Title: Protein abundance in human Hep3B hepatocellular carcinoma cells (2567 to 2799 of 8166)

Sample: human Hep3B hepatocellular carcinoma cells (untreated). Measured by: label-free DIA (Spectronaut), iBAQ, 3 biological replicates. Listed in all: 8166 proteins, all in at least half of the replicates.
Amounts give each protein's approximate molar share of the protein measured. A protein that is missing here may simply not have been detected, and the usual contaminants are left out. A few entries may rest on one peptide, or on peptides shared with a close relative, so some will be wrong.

{"Gene": "KPNA6", "Protein": "Importin subunit alpha-7", "Abundance (ppm)": 24}
{"Gene": "UNC119B", "Protein": "Protein unc-119 homolog B", "Abundance (ppm)": 24}
{"Gene": "C8orf33", "Protein": "UPF0488 protein C8orf33", "Abundance (ppm)": 24}
{"Gene": "ZCCHC8", "Protein": "Zinc finger CCHC domain-containing protein 8", "Abundance (ppm)": 24}
{"Gene": "VPS4A", "Protein": "Vacuolar protein sorting-associated protein 4A", "Abundance (ppm)": 24}
{"Gene": "URB2", "Protein": "Unhealthy ribosome biogenesis protein 2 homolog", "Abundance (ppm)": 24}
{"Gene": "KLC4", "Protein": "Kinesin light chain 4", "Abundance (ppm)": 24}
{"Gene": "SAR1B", "Protein": "Small COPII coat GTPase SAR1B", "Abundance (ppm)": 24}
{"Gene": "ZCCHC3", "Protein": "Zinc finger CCHC domain-containing protein 3", "Abundance (ppm)": 24}
{"Gene": "MYO18A", "Protein": "Unconventional myosin-XVIIIa", "Abundance (ppm)": 23}
{"Gene": "PDCD4", "Protein": "Programmed cell death protein 4", "Abundance (ppm)": 23}
{"Gene": "HMGCL", "Protein": "Hydroxymethylglutaryl-CoA lyase, mitochondrial", "Abundance (ppm)": 23}
{"Gene": "XPOT", "Protein": "Exportin-T", "Abundance (ppm)": 23}
{"Gene": "SEC23B", "Protein": "Protein transport protein Sec23B", "Abundance (ppm)": 23}
{"Gene": "UBA3", "Protein": "NEDD8-activating enzyme E1 catalytic subunit", "Abundance (ppm)": 23}
{"Gene": "NUP85", "Protein": "Nuclear pore complex protein Nup85", "Abundance (ppm)": 23}
{"Gene": "TCOF1", "Protein": "Treacle protein", "Abundance (ppm)": 23}
{"Gene": "MPC1", "Protein": "Mitochondrial pyruvate carrier 1", "Abundance (ppm)": 23}
{"Gene": "LARP4B", "Protein": "La-related protein 4B", "Abundance (ppm)": 23}
{"Gene": "MRPS33", "Protein": "Small ribosomal subunit protein mS33", "Abundance (ppm)": 23}
{"Gene": "NXT1", "Protein": "NTF2-related export protein 1", "Abundance (ppm)": 23}
{"Gene": "APOO", "Protein": "MICOS complex subunit MIC26", "Abundance (ppm)": 23}
{"Gene": "PITHD1", "Protein": "PITH domain-containing protein 1", "Abundance (ppm)": 23}
{"Gene": "SEH1L", "Protein": "Nucleoporin SEH1", "Abundance (ppm)": 23}
{"Gene": "SELENOI", "Protein": "Ethanolaminephosphotransferase 1", "Abundance (ppm)": 23}
{"Gene": "FAM98A", "Protein": "Protein FAM98A", "Abundance (ppm)": 23}
{"Gene": "AKAP8L", "Protein": "A-kinase anchor protein 8-like", "Abundance (ppm)": 23}
{"Gene": "DIP2B", "Protein": "Disco-interacting protein 2 homolog B", "Abundance (ppm)": 23}
{"Gene": "MRPS15", "Protein": "Small ribosomal subunit protein uS15m", "Abundance (ppm)": 23}
{"Gene": "KLC1", "Protein": "Kinesin light chain 1", "Abundance (ppm)": 23}
{"Gene": "MYO1E", "Protein": "Unconventional myosin-Ie", "Abundance (ppm)": 23}
{"Gene": "RNASEH2C", "Protein": "Ribonuclease H2 subunit C", "Abundance (ppm)": 23}
{"Gene": "ECPAS", "Protein": "Proteasome adapter and scaffold protein ECM29", "Abundance (ppm)": 23}
{"Gene": "GTF3C5", "Protein": "General transcription factor 3C polypeptide 5", "Abundance (ppm)": 23}
{"Gene": "ZC3H11A", "Protein": "Zinc finger CCCH domain-containing protein 11A", "Abundance (ppm)": 23}
{"Gene": "PPIL4", "Protein": "Peptidyl-prolyl cis-trans isomerase-like 4", "Abundance (ppm)": 23}
{"Gene": "LSG1", "Protein": "Large subunit GTPase 1 homolog", "Abundance (ppm)": 23}
{"Gene": "RRP1", "Protein": "Ribosomal RNA processing protein 1 homolog A", "Abundance (ppm)": 23}
{"Gene": "ATP6V1B1", "Protein": "V-type proton ATPase subunit B, kidney isoform", "Abundance (ppm)": 23}
{"Gene": "BCKDHA", "Protein": "2-oxoisovalerate dehydrogenase subunit alpha, mitochondrial", "Abundance (ppm)": 23}
{"Gene": "GEMIN8", "Protein": "Gem-associated protein 8", "Abundance (ppm)": 23}
{"Gene": "PIAS4", "Protein": "E3 SUMO-protein ligase PIAS4", "Abundance (ppm)": 23}
{"Gene": "METTL13", "Protein": "eEF1A lysine and N-terminal methyltransferase", "Abundance (ppm)": 23}
{"Gene": "PAK1IP1", "Protein": "p21-activated protein kinase-interacting protein 1", "Abundance (ppm)": 23}
{"Gene": "CDC123", "Protein": "Translation initiation factor eIF2 assembly protein", "Abundance (ppm)": 23}
{"Gene": "MEAF6", "Protein": "Chromatin modification-related protein MEAF6", "Abundance (ppm)": 23}
{"Gene": "BROX", "Protein": "BRO1 domain-containing protein BROX", "Abundance (ppm)": 23}
{"Gene": "C1orf198", "Protein": "Uncharacterized protein C1orf198", "Abundance (ppm)": 23}
{"Gene": "KDM1A", "Protein": "Lysine-specific histone demethylase 1A", "Abundance (ppm)": 23}
{"Gene": "FAF1", "Protein": "FAS-associated factor 1", "Abundance (ppm)": 23}
{"Gene": "STAG2", "Protein": "Cohesin subunit SA-2", "Abundance (ppm)": 23}
{"Gene": "GLTPD2", "Protein": "Glycolipid transfer protein domain-containing protein 2", "Abundance (ppm)": 23}
{"Gene": "SNX6", "Protein": "Sorting nexin-6", "Abundance (ppm)": 23}
{"Gene": "LARP7", "Protein": "La-related protein 7", "Abundance (ppm)": 23}
{"Gene": "TBCC", "Protein": "Tubulin-specific chaperone C", "Abundance (ppm)": 23}
{"Gene": "RPL22L1", "Protein": "Ribosomal protein eL22-like", "Abundance (ppm)": 23}
{"Gene": "PIR", "Protein": "Pirin", "Abundance (ppm)": 23}
{"Gene": "CHMP6", "Protein": "Charged multivesicular body protein 6", "Abundance (ppm)": 23}
{"Gene": "NUBP2", "Protein": "Cytosolic Fe-S cluster assembly factor NUBP2", "Abundance (ppm)": 23}
{"Gene": "SRC", "Protein": "Proto-oncogene tyrosine-protein kinase Src", "Abundance (ppm)": 23}
{"Gene": "NHLRC2", "Protein": "NHL repeat-containing protein 2", "Abundance (ppm)": 23}
{"Gene": "RRP9", "Protein": "U3 small nucleolar RNA-interacting protein 2", "Abundance (ppm)": 23}
{"Gene": "GSDME", "Protein": "Gasdermin-E", "Abundance (ppm)": 23}
{"Gene": "PUM1", "Protein": "Pumilio homolog 1", "Abundance (ppm)": 23}
{"Gene": "BLOC1S3", "Protein": "Biogenesis of lysosome-related organelles complex 1 subunit 3", "Abundance (ppm)": 23}
{"Gene": "BUB1B", "Protein": "Mitotic checkpoint serine/threonine-protein kinase BUB1 beta", "Abundance (ppm)": 23}
{"Gene": "CFAP20", "Protein": "Cilia- and flagella-associated protein 20", "Abundance (ppm)": 23}
{"Gene": "KIF2A", "Protein": "Kinesin-like protein KIF2A", "Abundance (ppm)": 23}
{"Gene": "FAHD2A", "Protein": "Oxaloacetate tautomerase FAHD2A, mitochondrial", "Abundance (ppm)": 23}
{"Gene": "APP", "Protein": "Amyloid-beta precursor protein", "Abundance (ppm)": 23}
{"Gene": "RING1", "Protein": "E3 ubiquitin-protein ligase RING1", "Abundance (ppm)": 23}
{"Gene": "MTFP1", "Protein": "Mitochondrial fission process protein 1", "Abundance (ppm)": 23}
{"Gene": "CUL3", "Protein": "Cullin-3", "Abundance (ppm)": 23}
{"Gene": "SREK1", "Protein": "Splicing regulatory glutamine/lysine-rich protein 1", "Abundance (ppm)": 23}
{"Gene": "MRPS18B", "Protein": "Small ribosomal subunit protein mS40", "Abundance (ppm)": 23}
{"Gene": "MOCS2", "Protein": "Molybdopterin synthase sulfur carrier subunit", "Abundance (ppm)": 23}
{"Gene": "PDXP", "Protein": "Chronophin", "Abundance (ppm)": 23}
{"Gene": "MAD1L1", "Protein": "Mitotic spindle assembly checkpoint protein MAD1", "Abundance (ppm)": 23}
{"Gene": "GDF15", "Protein": "Growth/differentiation factor 15", "Abundance (ppm)": 23}
{"Gene": "RANBP2", "Protein": "E3 SUMO-protein ligase RanBP2", "Abundance (ppm)": 23}
{"Gene": "EMC3", "Protein": "ER membrane protein complex subunit 3", "Abundance (ppm)": 23}
{"Gene": "CRELD1", "Protein": "Protein disulfide isomerase CRELD1", "Abundance (ppm)": 23}
{"Gene": "LIG1", "Protein": "DNA ligase 1", "Abundance (ppm)": 23}
{"Gene": "EXOC3", "Protein": "Exocyst complex component 3", "Abundance (ppm)": 23}
{"Gene": "PCCB", "Protein": "Propionyl-CoA carboxylase beta chain, mitochondrial", "Abundance (ppm)": 22}
{"Gene": "ABHD17B", "Protein": "Alpha/beta hydrolase domain-containing protein 17B", "Abundance (ppm)": 22}
{"Gene": "SUMF1", "Protein": "Formylglycine-generating enzyme", "Abundance (ppm)": 22}
{"Gene": "MARK2", "Protein": "Serine/threonine-protein kinase MARK2", "Abundance (ppm)": 22}
{"Gene": "FBXL18", "Protein": "F-box/LRR-repeat protein 18", "Abundance (ppm)": 22}
{"Gene": "GAPVD1", "Protein": "GTPase-activating protein and VPS9 domain-containing protein 1", "Abundance (ppm)": 22}
{"Gene": "CEP170", "Protein": "Centrosomal protein of 170 kDa", "Abundance (ppm)": 22}
{"Gene": "PPL", "Protein": "Periplakin", "Abundance (ppm)": 22}
{"Gene": "ABHD11", "Protein": "sn-1-specific diacylglycerol lipase ABHD11", "Abundance (ppm)": 22}
{"Gene": "TMEM214", "Protein": "Transmembrane protein 214", "Abundance (ppm)": 22}
{"Gene": "POLR2D", "Protein": "DNA-directed RNA polymerase II subunit RPB4", "Abundance (ppm)": 22}
{"Gene": "GUSB", "Protein": "Beta-glucuronidase", "Abundance (ppm)": 22}
{"Gene": "KIAA1143", "Protein": "Uncharacterized protein KIAA1143", "Abundance (ppm)": 22}
{"Gene": "RNF2", "Protein": "E3 ubiquitin-protein ligase RING2", "Abundance (ppm)": 22}
{"Gene": "NOP14", "Protein": "Nucleolar protein 14", "Abundance (ppm)": 22}
{"Gene": "NCK1", "Protein": "SH2/SH3 adapter protein NCK1", "Abundance (ppm)": 22}
{"Gene": "BRI3BP", "Protein": "BRI3-binding protein", "Abundance (ppm)": 22}
{"Gene": "FAM120A", "Protein": "Constitutive coactivator of PPAR-gamma-like protein 1", "Abundance (ppm)": 22}
{"Gene": "PSMG2", "Protein": "Proteasome assembly chaperone 2", "Abundance (ppm)": 22}
{"Gene": "NUCB2", "Protein": "Nucleobindin-2", "Abundance (ppm)": 22}
{"Gene": "EXOSC7", "Protein": "Exosome complex component RRP42", "Abundance (ppm)": 22}
{"Gene": "WDR55", "Protein": "WD repeat-containing protein 55", "Abundance (ppm)": 22}
{"Gene": "PLK1", "Protein": "Serine/threonine-protein kinase PLK1", "Abundance (ppm)": 22}
{"Gene": "SOAT1", "Protein": "Sterol O-acyltransferase 1", "Abundance (ppm)": 22}
{"Gene": "TRIM26", "Protein": "Tripartite motif-containing protein 26", "Abundance (ppm)": 22}
{"Gene": "ZNF622", "Protein": "Cytoplasmic 60S subunit biogenesis factor ZNF622", "Abundance (ppm)": 22}
{"Gene": "HNF4A", "Protein": "Hepatocyte nuclear factor 4-alpha", "Abundance (ppm)": 22}
{"Gene": "PLOD1", "Protein": "Procollagen-lysine,2-oxoglutarate 5-dioxygenase 1", "Abundance (ppm)": 22}
{"Gene": "NIBAN2", "Protein": "Protein Niban 2", "Abundance (ppm)": 22}
{"Gene": "ELOF1", "Protein": "Transcription elongation factor 1 homolog", "Abundance (ppm)": 22}
{"Gene": "CLP1", "Protein": "Polyribonucleotide 5'-hydroxyl-kinase Clp1", "Abundance (ppm)": 22}
{"Gene": "FNDC3B", "Protein": "Fibronectin type III domain-containing protein 3B", "Abundance (ppm)": 22}
{"Gene": "STAM", "Protein": "Signal transducing adapter molecule 1", "Abundance (ppm)": 22}
{"Gene": "MAOA", "Protein": "Amine oxidase [flavin-containing] A", "Abundance (ppm)": 22}
{"Gene": "SPPL2C", "Protein": "Signal peptide peptidase-like 2C", "Abundance (ppm)": 22}
{"Gene": "CAVIN2", "Protein": "Caveolae-associated protein 2", "Abundance (ppm)": 22}
{"Gene": "PRP4K", "Protein": "Serine/threonine-protein kinase PRP4 homolog", "Abundance (ppm)": 22}
{"Gene": "MRPL48", "Protein": "Large ribosomal subunit protein mL48", "Abundance (ppm)": 22}
{"Gene": "PTGES2", "Protein": "Prostaglandin E synthase 2", "Abundance (ppm)": 22}
{"Gene": "PALM2AKAP2", "Protein": "PALM2-AKAP2 fusion protein", "Abundance (ppm)": 22}
{"Gene": "SMYD5", "Protein": "Protein-lysine N-trimethyltransferase SMYD5", "Abundance (ppm)": 22}
{"Gene": "TBL2", "Protein": "Transducin beta-like protein 2", "Abundance (ppm)": 22}
{"Gene": "ENDOG", "Protein": "Endonuclease G, mitochondrial", "Abundance (ppm)": 22}
{"Gene": "AGPAT1", "Protein": "1-acyl-sn-glycerol-3-phosphate acyltransferase alpha", "Abundance (ppm)": 22}
{"Gene": "LIMD2", "Protein": "LIM domain-containing protein 2", "Abundance (ppm)": 22}
{"Gene": "BRD4", "Protein": "Bromodomain-containing protein 4", "Abundance (ppm)": 22}
{"Gene": "AP3B1", "Protein": "AP-3 complex subunit beta-1", "Abundance (ppm)": 22}
{"Gene": "MCRIP1", "Protein": "Mapk-regulated corepressor-interacting protein 1", "Abundance (ppm)": 22}
{"Gene": "CHCHD6", "Protein": "MICOS complex subunit MIC25", "Abundance (ppm)": 22}
{"Gene": "RTN3", "Protein": "Reticulon-3", "Abundance (ppm)": 22}
{"Gene": "CASP3", "Protein": "Caspase-3", "Abundance (ppm)": 22}
{"Gene": "TIMM8B", "Protein": "Mitochondrial import inner membrane translocase subunit Tim8 B", "Abundance (ppm)": 22}
{"Gene": "ALG5", "Protein": "Dolichyl-phosphate beta-glucosyltransferase", "Abundance (ppm)": 22}
{"Gene": "GIGYF2", "Protein": "GRB10-interacting GYF protein 2", "Abundance (ppm)": 22}
{"Gene": "DPF2", "Protein": "Zinc finger protein ubi-d4", "Abundance (ppm)": 22}
{"Gene": "PRPH", "Protein": "Peripherin", "Abundance (ppm)": 22}
{"Gene": "METTL3", "Protein": "N(6)-adenosine-methyltransferase catalytic subunit METTL3", "Abundance (ppm)": 22}
{"Gene": "DHX16", "Protein": "Pre-mRNA-splicing factor ATP-dependent RNA helicase DHX16", "Abundance (ppm)": 22}
{"Gene": "GAA", "Protein": "Lysosomal alpha-glucosidase", "Abundance (ppm)": 22}
{"Gene": "DUS3L", "Protein": "tRNA-dihydrouridine(47) synthase [NAD(P)(+)]-like", "Abundance (ppm)": 22}
{"Gene": "GATC", "Protein": "Glutamyl-tRNA(Gln) amidotransferase subunit C, mitochondrial", "Abundance (ppm)": 22}
{"Gene": "AIFM2", "Protein": "Ferroptosis suppressor protein 1", "Abundance (ppm)": 21}
{"Gene": "HSPA4L", "Protein": "Heat shock 70 kDa protein 4L", "Abundance (ppm)": 21}
{"Gene": "AAAS", "Protein": "Aladin", "Abundance (ppm)": 21}
{"Gene": "SEC24B", "Protein": "Protein transport protein Sec24B", "Abundance (ppm)": 21}
{"Gene": "B2M", "Protein": "Beta-2-microglobulin", "Abundance (ppm)": 21}
{"Gene": "GOLIM4", "Protein": "Golgi integral membrane protein 4", "Abundance (ppm)": 21}
{"Gene": "TOR1AIP2", "Protein": "Torsin-1A-interacting protein 2", "Abundance (ppm)": 21}
{"Gene": "YES1", "Protein": "Tyrosine-protein kinase Yes", "Abundance (ppm)": 21}
{"Gene": "NDC1", "Protein": "Nucleoporin NDC1", "Abundance (ppm)": 21}
{"Gene": "FARP1", "Protein": "FERM, ARHGEF and pleckstrin domain-containing protein 1", "Abundance (ppm)": 21}
{"Gene": "COBLL1", "Protein": "Cordon-bleu protein-like 1", "Abundance (ppm)": 21}
{"Gene": "CENPV", "Protein": "Centromere protein V", "Abundance (ppm)": 21}
{"Gene": "NCAPG", "Protein": "Condensin complex subunit 3", "Abundance (ppm)": 21}
{"Gene": "VRK1", "Protein": "Serine/threonine-protein kinase VRK1", "Abundance (ppm)": 21}
{"Gene": "RPP30", "Protein": "Ribonuclease P protein subunit p30", "Abundance (ppm)": 21}
{"Gene": "DESI1", "Protein": "Desumoylating isopeptidase 1", "Abundance (ppm)": 21}
{"Gene": "ERAL1", "Protein": "GTPase Era, mitochondrial", "Abundance (ppm)": 21}
{"Gene": "FAM32A", "Protein": "Protein FAM32A", "Abundance (ppm)": 21}
{"Gene": "NECAP1", "Protein": "Adaptin ear-binding coat-associated protein 1", "Abundance (ppm)": 21}
{"Gene": "NAA40", "Protein": "N-alpha-acetyltransferase 40", "Abundance (ppm)": 21}
{"Gene": "ATP13A1", "Protein": "Endoplasmic reticulum transmembrane helix translocase", "Abundance (ppm)": 21}
{"Gene": "MCMBP", "Protein": "Mini-chromosome maintenance complex-binding protein", "Abundance (ppm)": 21}
{"Gene": "LANCL2", "Protein": "LanC-like protein 2", "Abundance (ppm)": 21}
{"Gene": "RDH10", "Protein": "Retinol dehydrogenase 10", "Abundance (ppm)": 21}
{"Gene": "SEC16A", "Protein": "Protein transport protein Sec16A", "Abundance (ppm)": 21}
{"Gene": "HNRNPLL", "Protein": "Heterogeneous nuclear ribonucleoprotein L-like", "Abundance (ppm)": 21}
{"Gene": "RPIA", "Protein": "Ribose-5-phosphate isomerase", "Abundance (ppm)": 21}
{"Gene": "PON3", "Protein": "Serum paraoxonase/lactonase 3", "Abundance (ppm)": 21}
{"Gene": "NFS1", "Protein": "Cysteine desulfurase", "Abundance (ppm)": 21}
{"Gene": "AURKB", "Protein": "Aurora kinase B", "Abundance (ppm)": 21}
{"Gene": "HELLS", "Protein": "Lymphoid-specific helicase", "Abundance (ppm)": 21}
{"Gene": "TUSC2", "Protein": "Tumor suppressor candidate 2", "Abundance (ppm)": 21}
{"Gene": "PPIE", "Protein": "Peptidyl-prolyl cis-trans isomerase E", "Abundance (ppm)": 21}
{"Gene": "ASGR2", "Protein": "Asialoglycoprotein receptor 2", "Abundance (ppm)": 21}
{"Gene": "AACS", "Protein": "Acetoacetyl-CoA synthetase", "Abundance (ppm)": 21}
{"Gene": "ITPKA", "Protein": "Inositol-trisphosphate 3-kinase A", "Abundance (ppm)": 21}
{"Gene": "RBM34", "Protein": "RNA-binding protein 34", "Abundance (ppm)": 21}
{"Gene": "CDCA8", "Protein": "Borealin", "Abundance (ppm)": 21}
{"Gene": "SUGP2", "Protein": "SURP and G-patch domain-containing protein 2", "Abundance (ppm)": 21}
{"Gene": "ZC3HAV1", "Protein": "Zinc finger CCCH-type antiviral protein 1", "Abundance (ppm)": 21}
{"Gene": "RRP12", "Protein": "RRP12-like protein", "Abundance (ppm)": 21}
{"Gene": "RGPD8", "Protein": "RANBP2-like and GRIP domain-containing protein 8", "Abundance (ppm)": 21}
{"Gene": "MORF4L1", "Protein": "Mortality factor 4-like protein 1", "Abundance (ppm)": 21}
{"Gene": "PDCD11", "Protein": "Protein RRP5 homolog", "Abundance (ppm)": 21}
{"Gene": "SERF2", "Protein": "Small EDRK-rich factor 2", "Abundance (ppm)": 21}
{"Gene": "DAB2", "Protein": "Disabled homolog 2", "Abundance (ppm)": 21}
{"Gene": "ITGA1", "Protein": "Integrin alpha-1", "Abundance (ppm)": 21}
{"Gene": "NOC4L", "Protein": "Nucleolar complex protein 4 homolog", "Abundance (ppm)": 21}
{"Gene": "SMARCA4", "Protein": "SWI/SNF-related matrix-associated actin-dependent regulator of chromatin subfamily A member 4", "Abundance (ppm)": 21}
{"Gene": "EEPD1", "Protein": "Endonuclease/exonuclease/phosphatase family domain-containing protein 1", "Abundance (ppm)": 21}
{"Gene": "DNPEP", "Protein": "Aspartyl aminopeptidase", "Abundance (ppm)": 21}
{"Gene": "KIF13B", "Protein": "Kinesin-like protein KIF13B", "Abundance (ppm)": 21}
{"Gene": "SNX4", "Protein": "Sorting nexin-4", "Abundance (ppm)": 21}
{"Gene": "MICOS10", "Protein": "MICOS complex subunit MIC10", "Abundance (ppm)": 21}
{"Gene": "ELP3", "Protein": "Elongator complex protein 3", "Abundance (ppm)": 21}
{"Gene": "MRPL1", "Protein": "Large ribosomal subunit protein uL1m", "Abundance (ppm)": 21}
{"Gene": "CHMP2B", "Protein": "Charged multivesicular body protein 2b", "Abundance (ppm)": 21}
{"Gene": "CIAO1", "Protein": "Probable cytosolic iron-sulfur protein assembly protein CIAO1", "Abundance (ppm)": 21}
{"Gene": "RPP38", "Protein": "Ribonuclease P protein subunit p38", "Abundance (ppm)": 21}
{"Gene": "EXOSC9", "Protein": "Exosome complex component RRP45", "Abundance (ppm)": 21}
{"Gene": "PPWD1", "Protein": "Peptidylprolyl isomerase domain and WD repeat-containing protein 1", "Abundance (ppm)": 21}
{"Gene": "CDC16", "Protein": "Cell division cycle protein 16 homolog", "Abundance (ppm)": 20}
{"Gene": "IFITM3", "Protein": "Interferon-induced transmembrane protein 3", "Abundance (ppm)": 20}
{"Gene": "CASP4", "Protein": "Caspase-4", "Abundance (ppm)": 20}
{"Gene": "PRPS1", "Protein": "Ribose-phosphate pyrophosphokinase 1", "Abundance (ppm)": 20}
{"Gene": "TMEM165", "Protein": "Putative divalent cation/proton antiporter TMEM165", "Abundance (ppm)": 20}
{"Gene": "SVIP", "Protein": "Small VCP/p97-interacting protein", "Abundance (ppm)": 20}
{"Gene": "LAS1L", "Protein": "Ribosomal biogenesis protein LAS1L", "Abundance (ppm)": 20}
{"Gene": "GABARAP", "Protein": "Gamma-aminobutyric acid receptor-associated protein", "Abundance (ppm)": 20}
{"Gene": "ADK", "Protein": "Adenosine kinase", "Abundance (ppm)": 20}
{"Gene": "NOL9", "Protein": "Polynucleotide 5'-hydroxyl-kinase NOL9", "Abundance (ppm)": 20}
{"Gene": "SPRYD4", "Protein": "SPRY domain-containing protein 4", "Abundance (ppm)": 20}
{"Gene": "DDX24", "Protein": "ATP-dependent RNA helicase DDX24", "Abundance (ppm)": 20}
{"Gene": "CARS2", "Protein": "Probable cysteine--tRNA ligase, mitochondrial", "Abundance (ppm)": 20}
{"Gene": "NOL6", "Protein": "Nucleolar protein 6", "Abundance (ppm)": 20}
{"Gene": "C11orf68", "Protein": "UPF0696 protein C11orf68", "Abundance (ppm)": 20}
{"Gene": "STRBP", "Protein": "Spermatid perinuclear RNA-binding protein", "Abundance (ppm)": 20}
{"Gene": "RNF114", "Protein": "E3 ubiquitin-protein ligase RNF114", "Abundance (ppm)": 20}
{"Gene": "PRRC2A", "Protein": "Protein PRRC2A", "Abundance (ppm)": 20}
{"Gene": "KPNA3", "Protein": "Importin subunit alpha-4", "Abundance (ppm)": 20}
{"Gene": "POP1", "Protein": "Ribonucleases P/MRP protein subunit POP1", "Abundance (ppm)": 20}
{"Gene": "HAGH", "Protein": "Hydroxyacylglutathione hydrolase, mitochondrial", "Abundance (ppm)": 20}
{"Gene": "MRPL55", "Protein": "Large ribosomal subunit protein mL55", "Abundance (ppm)": 20}
{"Gene": "SCYL1", "Protein": "N-terminal kinase-like protein", "Abundance (ppm)": 20}
{"Gene": "OGFR", "Protein": "Opioid growth factor receptor", "Abundance (ppm)": 20}
{"Gene": "RMDN3", "Protein": "Regulator of microtubule dynamics protein 3", "Abundance (ppm)": 20}
{"Gene": "MRPL57", "Protein": "Large ribosomal subunit protein mL63", "Abundance (ppm)": 20}
{"Gene": "NUSAP1", "Protein": "Nucleolar and spindle-associated protein 1", "Abundance (ppm)": 20}